# Polar metabolites in human HCC1806 breast cancer cells treated with the FASN inhibitor GSK2194069 (negative-ion targeted LC-MS)

HCC1806 is a triple-negative breast cancer cell line. Here it was cultured in RPMI-1640 with dialyzed serum and treated for 24 h with 1 µM GSK2194069, an inhibitor of fatty acid synthase (FASN), which makes palmitate from acetyl-CoA and malonyl-CoA. Cold methanol extracts were analysed by targeted HILIC-MS/MS in negative ion mode.

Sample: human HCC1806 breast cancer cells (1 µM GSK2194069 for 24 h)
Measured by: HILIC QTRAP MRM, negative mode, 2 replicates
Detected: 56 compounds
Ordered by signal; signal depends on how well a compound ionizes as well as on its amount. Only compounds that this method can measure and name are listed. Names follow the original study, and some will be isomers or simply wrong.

1. Glutamic acid
2. Malic acid
3. Taurine
4. Arginine
5. Alanine
6. NAD+
7. Aspartic acid
8. myo-Inositol
9. Asparagine
10. 2-Oxoglutaric acid
11. Phenylalanine
12. Citraconic acid
13. Malonic acid
14. Lactic acid
15. Glucose
16. Mannose
17. Glycerol 2-phosphate
18. Pyroglutamic acid
19. Fumaric acid
20. Succinic acid
21. NADH
22. Palmitic acid
23. Fructose 1,6-bisphosphate
24. Glucose 6-phosphate
25. Pyruvic acid
26. Xanthosine
27. Xanthine
28. GSSG
29. FAD
30. Coenzyme A
31. Acetyl-CoA
32. Uric acid
33. Butyric acid
34. Malonyl-CoA
35. NADPH
36. Sorbitol
37. Palmitoleic acid
38. Ascorbic acid
39. O-Phosphoserine
40. Phosphoserine
41. Cystine
42. Stearic acid
43. Myristic acid
44. Uridine
45. Citrulline
46. Folic acid
47. Oxaloacetic acid
48. Oleoyl-CoA
49. Propionyl-CoA
50. Myristoyl-CoA
51. Palmitoyl-CoA
52. HMG-CoA
53. Succinyl-CoA
54. Formyl-CoA
55. Octanoyl-CoA
56. Palmitoleoyl-CoA

Glutamate, malate and taurine give the strongest signals. Malonic acid is detected at a modest level, and malonyl-CoA ranks above the long-chain acyl-CoAs. Instrument response varies between compounds, so comparisons across different metabolites are rough.